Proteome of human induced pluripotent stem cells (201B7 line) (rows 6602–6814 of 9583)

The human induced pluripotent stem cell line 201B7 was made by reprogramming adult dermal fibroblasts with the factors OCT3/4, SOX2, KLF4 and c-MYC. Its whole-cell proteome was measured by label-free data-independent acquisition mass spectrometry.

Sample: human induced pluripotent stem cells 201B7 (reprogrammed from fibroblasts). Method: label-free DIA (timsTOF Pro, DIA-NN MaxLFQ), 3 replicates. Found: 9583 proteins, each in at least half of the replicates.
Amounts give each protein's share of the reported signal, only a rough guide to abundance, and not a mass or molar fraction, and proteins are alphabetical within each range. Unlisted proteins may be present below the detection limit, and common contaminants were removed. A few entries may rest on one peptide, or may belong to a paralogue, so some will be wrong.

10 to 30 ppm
* Mitochondrial potassium channel ATP-binding subunit (ABCB8)
* Tyrosine-protein kinase ABL2 (ABL2)
* Adhesion G-protein coupled receptor G2 (ADGRG2)
* Akirin-2 (AKIRIN2)
* Alpha-protein kinase 3 (ALPK3)
* Ankyrin repeat domain-containing protein 30A (ANKRD30A)
* Adenine nucleotide translocase lysine N-methyltransferase (ANTKMT)
* Aprataxin (APTX)
* Rho GTPase-activating protein 11A (ARHGAP11A)
* Rho guanine nucleotide exchange factor 19 (ARHGEF19)
* Aryl hydrocarbon receptor nuclear translocator (ARNT)
* Putative Polycomb group protein ASXL2 (ASXL2)
* Autophagy-related protein 2 homolog B (ATG2B)
* Sodium/potassium-transporting ATPase subunit beta-2 (ATP1B2)
* Beta-1,4-galactosyltransferase 3 (B4GALT3)
* BMP-2-inducible protein kinase (BMP2K)
* Breast cancer type 2 susceptibility protein (BRCA2)
* Bromodomain and WD repeat-containing protein 1 (BRWD1)
* BTB/POZ domain-containing protein 2 (BTBD2)
* Caskin-2 (CASKIN2)
* Protein CBFA2T2 (CBFA2T2)
* E3 ubiquitin-protein ligase CBL-C (CBLC)
* Coiled-coil and C2 domain-containing protein 1B (CC2D1B)
* Coiled-coil domain-containing protein 177 (CCDC177)
* Coiled-coil domain-containing protein 28A (CCDC28A)
* CUB domain-containing protein 1 (CDCP1)
* Cyclin-dependent kinase 8 (CDK8)
* Centrosomal protein of 128 kDa (CEP128)
* Cilia- and flagella-associated protein 44 (CFAP44)
* Claudin-12 (CLDN12)
* Cytochrome c oxidase assembly factor 5 (COA5)
* COMM domain-containing protein 7 (COMMD7)
* Cytochrome c oxidase assembly protein COX19 (COX19)
* CST complex subunit CTC1 (CTC1)
* Transmembrane reductase CYB561D2 (CYB561D2)
* ATP-dependent DNA helicase DDX11 (DDX11)
* DENN domain-containing protein 2B (DENND2B)
* Desumoylating isopeptidase 1 (DESI1)
* DnaJ homolog subfamily B member 2 (DNAJB2)
* Dedicator of cytokinesis protein 5 (DOCK5)
* Protein DOP1A (DOP1A)
* Deoxyuridine 5'-triphosphate nucleotidohydrolase, mitochondrial (DUT)
* Ephrin-B1 (EFNB1)
* Mammalian ependymin-related protein 1 (EPDR1)
* DNA excision repair protein ERCC-5 (ERCC5)
* Protein FAM221A (FAM221A)
* Protein FAM76B (FAM76B)
* Protein FAM8A1 (FAM8A1)
* Fasciculation and elongation protein zeta-1 (FEZ1)
* FYVE, RhoGEF and PH domain-containing protein 3 (FGD3)
* Fidgetin (FIGN)
* Protein FMC1 homolog (FMC1)
* Fibronectin type III domain-containing protein 3B (FNDC3B)
* Granule associated Rac and RHOG effector protein 1 (GARRE1)
* Ganglioside-induced differentiation-associated protein 1-like 1 (GDAP1L1)
* Gap junction beta-1 protein (GJB1)
* Gap junction gamma-1 protein (GJC1)
* Vasculin-like protein 1 (GPBP1L1)
* Growth hormone-regulated TBC protein 1 (GRTP1)
* Gasdermin-E (GSDME)
* Putative GTP-binding protein 6 (GTPBP6)
* Histone deacetylase 4 (HDAC4)
* DNA helicase B (HELB)
* Protein HID1 (HID1)
* HLA class I histocompatibility antigen, B alpha chain (HLA-B)
* 4-hydroxyphenylpyruvate dioxygenase-like protein (HPDL)
* Inhibitor of Bruton tyrosine kinase (IBTK)
* Intraflagellar transport protein 57 homolog (IFT57)
* Iron-responsive element-binding protein 2 (IREB2)
* Interferon regulatory factor 6 (IRF6)
* Iroquois-class homeodomain protein IRX-2 (IRX2)
* E3 ubiquitin-protein ligase Jade-2 (JADE2)
* Janus kinase and microtubule-interacting protein 3 (JAKMIP3)
* KAT8 regulatory NSL complex subunit 1 (KANSL1)
* KAT8 regulatory NSL complex subunit 2 (KANSL2)
* Kelch repeat and BTB domain-containing protein 7 (KBTBD7)
* BTB/POZ domain-containing protein KCTD17 (KCTD17)
* Keratinocyte differentiation factor 1 (KDF1)
* Kinesin-like protein KIF18B (KIF18B)
* Kelch domain-containing protein 3 (KLHDC3)
* Killer cell lectin-like receptor subfamily G member 2 (KLRG2)
* Histone-lysine N-methyltransferase KMT5C (KMT5C)
* KICSTOR complex protein kaptin (KPTN)
* Low density lipoprotein receptor adapter protein 1 (LDLRAP1)
* LIM/homeobox protein Lhx5 (LHX5)
* Lipoyl synthase, mitochondrial (LIAS)
* Octanoyl-[acyl-carrier-protein]:protein N-octanoyltransferase LIPT2, mitochondrial (LIPT2)
* Low-density lipoprotein receptor-related protein 4 (LRP4)
* Low-density lipoprotein receptor-related protein 8 (LRP8)
* Metastasis-associated in colon cancer protein 1 (MACC1)
* MAP7 domain-containing protein 2 (MAP7D2)
* Mitogen-activated protein kinase 13 (MAPK13)
* MAP/microtubule affinity-regulating kinase 3 (MARK3)
* Methyl-CpG-binding domain protein 4 (MBD4)
* Mediator of RNA polymerase II transcription subunit 31 (MED31)
* Mediator of RNA polymerase II transcription subunit 6 (MED6)
* Multiple epidermal growth factor-like domains protein 8 (MEGF8)
* E3 ubiquitin-protein ligase MIB1 (MIB1)
* Cobalamin trafficking protein CblD (MMADHC)
* 55 kDa erythrocyte membrane protein (MPP1)
* Myocardin-related transcription factor B (MRTFB)
* Methionyl-tRNA formyltransferase, mitochondrial (MTFMT)
* Methenyltetrahydrofolate synthase domain-containing protein (MTHFSD)
* Translation initiation factor IF-3, mitochondrial (MTIF3)
* Phosphatidylinositol-3,5-bisphosphate 3-phosphatase MTMR2 (MTMR2)
* Phosphatidylinositol-3-phosphate phosphatase MTMR7 (MTMR7)
* Microsomal triglyceride transfer protein large subunit (MTTP)
* Matrix-remodeling-associated protein 7 (MXRA7)
* Myc proto-oncogene protein (MYC)
* Endonuclease 8-like 2 (NEIL2)
* Neuroepithelial cell-transforming gene 1 protein (NET1)
* Sialidase-3 (NEU3)
* Nuclear factor erythroid 2-related factor 3 (NFE2L3)
* NHS-like protein 1 (NHSL1)
* Glycylpeptide N-tetradecanoyltransferase 2 (NMT2)
* Nucleolar protein 4-like (NOL4L)
* Protein N-terminal asparagine amidohydrolase (NTAN1)
* ORM1-like protein 1 (ORMDL1)
* Oxysterol-binding protein-related protein 2 (OSBPL2)
* Oxysterol-binding protein-related protein 3 (OSBPL3)
* Peptidyl-glycine alpha-amidating monooxygenase (PAM)
* Polycomb group RING finger protein 1 (PCGF1)
* [Pyruvate dehydrogenase [acetyl-transferring]]-phosphatase 2, mitochondrial (PDP2)
* PHD finger protein 12 (PHF12)
* PHD finger protein 14 (PHF14)
* Phosphatidylinositol 4,5-bisphosphate 3-kinase catalytic subunit delta isoform (PIK3CD)
* Polycystin-2 (PKD2)
* Plakophilin-1 (PKP1)
* Pleckstrin homology domain-containing family G member 2 (PLEKHG2)
* Protein O-linked-mannose beta-1,4-N-acetylglucosaminyltransferase 2 (POMGNT2)
* Peptidyl-prolyl cis-trans isomerase C (PPIC)
* Serine/threonine-protein phosphatase 2A regulatory subunit B'' subunit alpha (PPP2R3A)
* Interferon-inducible double-stranded RNA-dependent protein kinase activator A (PRKRA)
* Gamma-secretase subunit PEN-2 (PSENEN)
* Prostaglandin F2 receptor negative regulator (PTGFRN)
* Receptor-type tyrosine-protein phosphatase eta (PTPRJ)
* 6-pyruvoyl tetrahydrobiopterin synthase (PTS)
* 2-phosphoxylose phosphatase 1 (PXYLP1)
* Ras-related protein Rab-30 (RAB30)
* Rab GTPase-activating protein 1-like (RABGAP1L)
* Ras GTPase-activating protein nGAP (RASAL2)
* Ras association domain-containing protein 2 (RASSF2)
* RNA-binding protein 41 (RBM41)
* E3 ubiquitin-protein ligase rififylin (RFFL)
* DNA-binding protein RFX5 (RFX5)
* Ras and Rab interactor 1 (RIN1)
* E3 ubiquitin-protein ligase RING1 (RING1)
* E3 ubiquitin-protein ligase RLIM (RLIM)
* RING finger protein 207 (RNF207)
* RNA-binding region-containing protein 3 (RNPC3)
* Roundabout homolog 1 (ROBO1)
* Ras-related GTP-binding protein D (RRAGD)
* Radical S-adenosyl methionine domain-containing protein 1, mitochondrial (RSAD1)
* RING finger and SPRY domain-containing protein 1 (RSPRY1)
* Rotatin (RTTN)
* Suppressor APC domain-containing protein 2 (SAPCD2)
* Myotubularin-related protein 13 (SBF2)
* Signal peptidase complex catalytic subunit SEC11C (SEC11C)
* Semaphorin-4D (SEMA4D)
* Septin-5 (SEPTIN5)
* Shugoshin 2 (SGO2)
* Ski-like protein (SKIL)
* Monocarboxylate transporter 4 (SLC16A3)
* MFS-type transporter SLC18B1 (SLC18B1)
* Glucose-6-phosphate exchanger SLC37A1 (SLC37A1)
* Sphingomyelin phosphodiesterase 2 (SMPD2)
* Alpha-1-syntrophin (SNTA1)
* Sorbin and SH3 domain-containing protein 1 (SORBS1)
* Ankyrin repeat domain-containing protein SOWAHC (SOWAHC)
* Transcription factor SOX-21 (SOX21)
* Sperm surface protein Sp17 (SPA17)
* Serine palmitoyltransferase 3 (SPTLC3)
* Protein SREK1IP1 (SREK1IP1)
* SLIT-ROBO Rho GTPase-activating protein 1 (SRGAP1)
* Sulfiredoxin-1 (SRXN1)
* Beta-galactoside alpha-2,6-sialyltransferase 1 (ST6GAL1)
* Small ubiquitin-related modifier 3 (SUMO3)
* Transcription factor SPT20 homolog (SUPT20H)
* Tachykinin-3 (TAC3)
* TANK-binding kinase 1-binding protein 1 (TBKBP1)
* Transcription elongation factor A N-terminal and central domain-containing protein 2 (TCEANC2)
* V-type proton ATPase 116 kDa subunit a 3 (TCIRG1)
* Poly(A) RNA polymerase GLD2 (TENT2)
* Transmembrane and coiled-coil domain-containing protein 6 (TMCO6)
* Transmembrane protein 223 (TMEM223)
* Novel acetylcholine receptor chaperone (TMEM35A)
* Thiol S-methyltransferase TMT1B (TMT1B)
* Poly [ADP-ribose] polymerase tankyrase-1 (TNKS)
* Taperin (TPRN)
* Protein-tyrosine sulfotransferase 2 (TPST2)
* Trafficking protein particle complex subunit 10 (TRAPPC10)
* Trafficking protein particle complex subunit 5 (TRAPPC5)
* Ubiquitin-conjugating enzyme E2 J1 (UBE2J1)
* Up-regulator of cell proliferation (URGCP)
* von Willebrand factor D and EGF domain-containing protein (VWDE)
* Actin-binding protein WASF1 (WASF1)
* WD repeat-containing protein 19 (WDR19)
* WD repeat-containing protein 20 (WDR20)
* WD repeat domain phosphoinositide-interacting protein 4 (WDR45)
* DNA repair protein XRCC2 (XRCC2)
* DNA repair protein XRCC3 (XRCC3)
* Zinc finger BED domain-containing protein 5 (ZBED5)
* Zinc finger and BTB domain-containing protein 24 (ZBTB24)
* Zinc finger CCCH domain-containing protein 3 (ZC3H3)
* Zinc finger homeobox protein 2 (ZFHX2)
* E3 ubiquitin-protein ligase ZFP91 (ZFP91)
* Protrudin (ZFYVE27)
* Zinc finger matrin-type protein 4 (ZMAT4)
* Zinc finger MIZ domain-containing protein 1 (ZMIZ1)
* Zinc finger protein 202 (ZNF202)
* Zinc finger protein 416 (ZNF416)
* Zinc finger protein 444 (ZNF444)
* Zinc finger protein 646 (ZNF646)